Title: C6SXA0 (RRM domain-containing protein), Glycine max

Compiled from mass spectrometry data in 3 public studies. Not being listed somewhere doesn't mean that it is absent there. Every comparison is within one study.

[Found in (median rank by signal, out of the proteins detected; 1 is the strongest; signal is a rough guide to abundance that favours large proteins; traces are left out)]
radicle: #440 of 3100 (1 study)
root: #1200 of 5500 (1 study)
seed: #1400 of 3500 (1 study)